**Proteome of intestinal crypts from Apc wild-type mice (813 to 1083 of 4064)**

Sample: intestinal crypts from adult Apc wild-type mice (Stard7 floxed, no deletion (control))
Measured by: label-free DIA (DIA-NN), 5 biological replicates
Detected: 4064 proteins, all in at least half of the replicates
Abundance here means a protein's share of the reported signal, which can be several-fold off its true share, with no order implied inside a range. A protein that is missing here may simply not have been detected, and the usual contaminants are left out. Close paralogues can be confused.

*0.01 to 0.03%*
RIKEN cDNA 0610012G03 gene (0610012G03Rik)
AP2-associated protein kinase 1 (Aak1)
3-ketoacyl-CoA thiolase B, peroxisomal (Acaa1b/Acaa1a)
Acyl-CoA dehydrogenase family member 11 (Acad11)
Apoptotic chromatin condensation inducer in the nucleus (Acin1)
ATP-citrate synthase (Acly)
Lysophosphatidic acid phosphatase type 6 (Acp6)
Alpha-actinin-4 (Actn4)
Alpha-centractin (Actr1a/Actr1b)
Adenosine kinase (Adk)
Adenosylhomocysteinase (Ahcy)
A-kinase anchor protein 1, mitochondrial (Akap1)
Aldo-keto reductase family 1 member B1 (Akr1b1)
Aldo-keto reductase family 1 member B7 (Akr1b7/Akr1b8)
Ankyrin repeat and SAM domain-containing protein 4B (Anks4b)
Annexin A4 (Anxa4)
Adipocyte plasma membrane-associated protein (Apmap)
Apolipoprotein A-IV (Apoa4)
Phospholipid-transporting ATPase IC (Atp8b1)
Methylglutaconyl-CoA hydratase, mitochondrial (Auh)
N-acetyllactosaminide beta-1,3-N-acetylglucosaminyltransferase 3 (B3gnt3)
Bcl2-associated agonist of cell death (Bad)
Barrier-to-autointegration factor (Banf1)
Tyrosine-protein kinase BAZ1B (Baz1b)
Breast carcinoma-amplified sequence 1 homolog (Bcas1)
Bisphosphoglycerate mutase (Bpgm)
3'(2'),5'-bisphosphate nucleotidase 1 (Bpnt1)
Golgi-resident adenosine 3',5'-bisphosphate 3'-phosphatase (Bpnt2)
Carbonic anhydrase 2 (Ca2)
Calumenin (Calu)
Cullin-associated NEDD8-dissociated protein 1 (Cand1)
Calpain-1 catalytic subunit (Capn1)
F-actin-capping protein subunit alpha-2 (Capza2)
F-actin-capping protein subunit beta (Capzb)
Caspase-3 (Casp3)
Caveolae-associated protein 1 (Cavin1)
Chromobox protein homolog 3 (Cbx3)
Cell division cycle and apoptosis regulator protein 1 (Ccar1)
Coiled-coil domain-containing protein 124 (Ccdc124)
T-complex protein 1 subunit epsilon (Cct5)
T-complex protein 1 subunit zeta (Cct6a)
Hsp90 co-chaperone Cdc37 (Cdc37)
Serine/threonine-protein kinase MRCK beta (Cdc42bpb)
Liver carboxylesterase 1 (Ces1)
Carboxylesterase 1F (Ces1f)
Acylcarnitine hydrolase (Ces2c)
CGG triplet repeat-binding protein 1 (Cggbp1)
Charged multivesicular body protein 1a (Chmp1a)
Charged multivesicular body protein 1B1 (Chmp1b1/Chmp1b2)
Clathrin interactor 1 (Clint1)
Cytochrome c oxidase assembly factor 3 homolog, mitochondrial (Coa3)
Cytochrome c oxidase assembly factor 7 (Coa7)
Cordon-bleu protein-like 1 (Cobll1)
Procollagen galactosyltransferase 1 (Colgalt1)
Coronin-1A (Coro1a)
Carnitine O-palmitoyltransferase 2, mitochondrial (Cpt2)
Cathepsin Z (Ctsz)
Cytochrome P450 2C55 (Cyp2c55)
Cytochrome P450, family 2, subfamily c, polypeptide 65 (Cyp2c65)
Dynactin subunit 1 (Dctn1)
Protein DDI1 homolog 2 (Ddi2)
ATP-dependent RNA helicase DDX1 (Ddx1)
ATP-dependent RNA helicase DDX39A (Ddx39a/Ddx39b)
ATP-dependent RNA helicase DDX42 (Ddx42)
DENN domain-containing protein 4C (Dennd4c)
Desmin (Des)
ATP-dependent RNA helicase DHX30 (Dhx30)
Dihydrolipoyllysine-residue succinyltransferase component of 2-oxoglutarate dehydrogenase complex, mitochondrial (Dlst)
DnaJ homolog subfamily A member 3, mitochondrial (Dnaja3)
Dynamin-2 (Dnm2)
Zinc finger protein ubi-d4 (Dpf2)
Dolichol-phosphate mannosyltransferase subunit 1 (Dpm1)
Dihydropyrimidinase-related protein 3 (Dpysl3)
E3 ubiquitin-protein ligase DTX3L (Dtx3l)
Cytoplasmic dynein 1 heavy chain 1 (Dync1h1)
Elongation factor 1-alpha 2 (Eef1a2)
Eukaryotic translation initiation factor 2 subunit 1 (Eif2s1)
ER membrane protein complex subunit 8 (Emc8)
Echinoderm microtubule-associated protein-like 4 (Eml4)
Protein 4.1 (Epb41)
Band 4.1-like protein 2 (Epb41l2)
Band 4.1-like protein 3 (Epb41l3)
Bifunctional glutamate/proline--tRNA ligase (Eprs1)
ERO1-like protein alpha (Ero1a)
Oxaloacetate tautomerase Fahd2a, mitochondrial (Fahd2a)
Protein Noxp20 (Fam114a1)
Protein FAM136A (Fam136a)
Protein FAM3B (Fam3b)
Protein FAM83G (Fam83g)
Phenylalanine--tRNA ligase alpha subunit (Farsa)
Fatty acid synthase (Fasn)
Peptidyl-prolyl cis-trans isomerase FKBP4 (Fkbp4)
Filamin-C (Flnc)
UDP-glucose 4-epimerase (Gale)
Trifunctional purine biosynthetic protein adenosine-3 (Gart)
Glutaryl-CoA dehydrogenase, mitochondrial (Gcdh)
Lysophospholipase D GDPD1 (Gdpd1)
Gamma-glutamyl hydrolase (Ggh)
Lactoylglutathione lyase (Glo1)
Cytokine-like nuclear factor N-PAC (Glyr1)
Golgin subfamily A member 5 (Golga5)
Golgi autoantigen, golgin subfamily b, macrogolgin 1 (Golgb1)
Glucose-6-phosphate isomerase (Gpi)
Alanine aminotransferase 1 (Gpt)
Gasdermin-C2 (Gsdmc2)
Guanylate kinase (Guk1)
Histone H2B type 2-E (H2bc21)
Hydroxyacyl-coenzyme A dehydrogenase, mitochondrial (Hadh)
Hepatocyte growth factor-regulated tyrosine kinase substrate (Hgs)
Heterogeneous nuclear ribonucleoprotein D-like (Hnrnpdl)
Heterogeneous nuclear ribonucleoprotein R (Hnrnpr)
Heat shock 70 kDa protein 4L (Hspa4l)
Serine protease HTRA2, mitochondrial (Htra2)
E3 ubiquitin-protein ligase HUWE1 (Huwe1)
Ras GTPase-activating-like protein IQGAP2 (Iqgap2)
Immunity-related GTPase family Q protein (Irgq)
Ubiquitin-like protein ISG15 (Isg15)
Inosine triphosphate pyrophosphatase (Itpa)
Intersectin-1 (Itsn1)
GTPase KRas (Kras)
Kinectin (Ktn1)
LIM and SH3 domain protein 1 (Lasp1)
L-lactate dehydrogenase A chain (Ldha)
Lipoma-preferred partner homolog (Lpp)
U6 snRNA-associated Sm-like protein LSm4 (Lsm4)
Core histone macro-H2A.2 (Macroh2a2)
Lysosomal alpha-mannosidase (Man2b1)
Amine oxidase [flavin-containing] A (Maoa)
Methyl-CpG-binding domain protein 2 (Mbd2)
MTOR-associated protein MEAK7 (Meak7)
Microfibrillar-associated protein 1A (Mfap1a/Mfap1b)
Transport and Golgi organization protein 1 homolog (Mia3)
Corrinoid adenosyltransferase MMAB (Mmab)
Large ribosomal subunit protein bL35m (Mrpl35)
Large ribosomal subunit protein mL38 (Mrpl38)
Large ribosomal subunit protein mL51 (Mrpl51)
Large ribosomal subunit protein mL62 (Mrpl58)
MYG1 exonuclease (Myg1)
Myosin-10 (Myh10)
Unconventional myosin-XVIIIa (Myo18a)
Unconventional myosin-Ic (Myo1c)
NADH dehydrogenase [ubiquinone] 1 alpha subcomplex subunit 13 (Ndufa13)
Sialidase-1 (Neu1)
Nipped-B-like protein (Nipbl)
Protein NipSnap homolog 1 (Nipsnap1)
NACHT, LRR and PYD domains-containing protein 6 (Nlrp6)
Nucleolar and coiled-body phosphoprotein 1 (Nolc1)
Nucleolar protein 56 (Nop56)
NSFL1 cofactor p47 (Nsfl1c)
Nuclear pore glycoprotein p62 (Nup62)
Nuclear pore complex protein Nup93 (Nup93)
Nuclear pore complex protein Nup98-Nup96 (Nup98)
Ornithine aminotransferase, mitochondrial (Oat)
Polyadenylate-binding protein (Pabpc4)
Pterin-4-alpha-carbinolamine dehydratase 2 (Pcbd2)
Proliferating cell nuclear antigen (Pcna)
Programmed cell death protein 10 (Pdcd10)
PDZ and LIM domain protein 4 (Pdlim4)
PDZ domain-containing protein 11 (Pdzd11)
Pleckstrin homology-like domain family B member 1 (Phldb1)
PITH domain-containing protein 1 (Pithd1)
Phosphatidylinositol transfer protein beta isoform (Pitpnb)
Pyruvate kinase PKLR (Pklr)
Pleckstrin homology domain-containing, family A member 5 (Plekha5)
Pinin (Pnn)
DNA-directed RNA polymerases I, II, and III subunit RPABC2 (Polr2f)
Peptidyl-prolyl cis-trans isomerase D (Ppid)
Protein phosphatase 1 regulatory subunit 12A (Ppp1r12a)
Peroxiredoxin-4 (Prdx4)
Protein kinase C alpha type (Prkca)
Proteasome subunit alpha type-2 (Psma2)
Proteasome subunit alpha type-6 (Psma6)
26S proteasome regulatory subunit 6B (Psmc4)
26S proteasome non-ATPase regulatory subunit 11 (Psmd11)
26S proteasome non-ATPase regulatory subunit 4 (Psmd4)
26S proteasome non-ATPase regulatory subunit 9 (Psmd9)
Ran-specific GTPase-activating protein (Ranbp1)
RNA-binding protein 3 (Rbm3)
Transforming protein RhoA (Rhoa)
Rho-associated protein kinase 1 (Rock1)
Large ribosomal subunit protein eL37 (Rpl37)
Small ribosomal subunit protein eS10 (Rps10)
Ras-responsive element-binding protein 1 (Rreb1)
Protein S100-A6 (S100a6)
Scaffold attachment factor B2 (Safb2)
Serine--tRNA ligase, cytoplasmic (Sars1)
45 kDa calcium-binding protein (Sdf4)
Protein transport protein Sec31B (Sec31b)
Septin-9 (Septin9)
Protein SET (Set)
Splicing factor 3B subunit 6 (Sf3b6)
Sideroflexin-3 (Sfxn3)
Sphingosine-1-phosphate phosphatase 1 (Sgpp1)
Small glutamine-rich tetratricopeptide repeat-containing protein alpha (Sgta)
Endophilin-B1 (Sh3glb1)
Protein Shroom3 (Shroom3)
Sickle tail protein (Skt)
Solute carrier family 25 member 3 (Slc25a3)
UDP-N-acetylglucosamine transporter (Slc35a3)
Sodium/hydrogen exchanger 2 (Slc9a2)
Sodium/hydrogen exchanger 8 (Slc9a8)
STE20-like serine/threonine-protein kinase (Slk)
Sarcolemmal membrane-associated protein (Slmap)
Small nuclear ribonucleoprotein Sm D1 (Snrpd1)
NHP2-like protein 1 (Snu13)
SNW domain-containing protein 1 (Snw1)
Sorbin and SH3 domain-containing protein 2 (Sorbs2)
Serrate RNA effector molecule homolog (Srrt)
Serine and arginine-rich-splicing factor 11 (Srsf11)
Serine/arginine-rich splicing factor 4 (Srsf4)
Double-stranded RNA-binding protein Staufen homolog 1 (Stau1)
Metalloreductase STEAP3 (Steap3)
Syntaxin-12 (Stx12)
Syntaxin-binding protein 6 (Stxbp6)
Succinate--CoA ligase [ADP-forming] subunit beta, mitochondrial (Sucla2)
Protein SGT1 homolog (Sugt1)
Sulfotransferase 1A1 (Sult1a1)
Synaptotagmin-like protein 1 (Sytl1)
TBC1 domain family member 2A (Tbc1d2)
Transcription elongation regulator 1 (Tcerg1)
Testin (Tes)
Transmembrane protein 263 (Tmem263)
Cell cycle control protein 50A (Tmem30a)
Nucleoprotein TPR (Tpr)
Transformer-2 protein homolog alpha (Tra2a)
Multifunctional methyltransferase subunit TRM112-like protein (Trmt112)
Tetratricopeptide repeat protein 1 (Ttc1)
Tubulin alpha-4A chain (Tuba4a/Tuba8)
Tumor suppressor candidate 2 (Tusc2)
SUMO-conjugating enzyme UBC9 (Ube2i)
Ubiquitin-conjugating enzyme E2 N (Ube2n)
Ubiquilin-4 (Ubqln4)
Ubiquitin carboxyl-terminal hydrolase isozyme L1 (Uchl1)
UDP-glucose:glycoprotein glucosyltransferase 1 (Uggt1)
General vesicular transport factor p115 (Uso1)
Prefoldin subunit 3 (Vbp1)
Vacuolar protein sorting-associated protein 4A (Vps4a)
Vesicle transport through interaction with t-SNAREs homolog 1B (Vti1b)
5'-3' exoribonuclease 2 (Xrn2)
Zinc finger CCCH domain-containing protein 11A (Zc3h11a)
BUB3-interacting and GLEBS motif-containing protein ZNF207 (Znf207)
Zinc finger protein 22 (Znf22)
Zinc finger protein 593 (Znf593)

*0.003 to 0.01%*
Adhesion G-protein coupled receptor G7 (Adgrg7)
Calmodulin-regulated spectrin-associated protein 3 (Camsap3)
Coiled-coil and C2 domain-containing protein 1B (Cc2d1b)
Charged multivesicular body protein 1B2 (Chmp1b2)
CCR4-NOT transcription complex subunit 3 (Cnot3)
Citrate synthase, mitochondrial (Cs)
Cullin-3 (Cul3)
Deoxyuridine 5'-triphosphate nucleotidohydrolase (Dut)
Peroxisomal bifunctional enzyme (Ehhadh)
Ferritin light chain 1 (Ftl1)
Golgi apparatus protein 1 (Glg1)
Growth factor receptor-bound protein 2 (Grb2)
Large ribosomal subunit protein bL28m (Mrpl28)
Prohibitin-2 (Phb2)
Polyribonucleotide nucleotidyltransferase 1, mitochondrial (Pnpt1)
Serine/threonine-protein phosphatase 2A 65 kDa regulatory subunit A alpha isoform (Ppp2r1a)
Retinol-binding protein 2 (Rbp2)
U4/U6.U5 tri-snRNP-associated protein 1 (Sart1)
Splicing factor, arginine/serine-rich 19 (Scaf1)
SH3 domain-binding glutamic acid-rich-like protein 3 (Sh3bgrl3)
Stromal membrane-associated protein 2 (Smap2)
Beta-2-syntrophin (Sntb2)
Stromal interaction molecule 2 (Stim2)
Transcription elongation factor A protein 3 (Tcea3)
Talin-2 (Tln2)
Transmembrane protein 214 (Tmem214)
Tropomyosin alpha-4 chain (Tpm4)
Thioredoxin domain-containing protein 5 (Txndc5)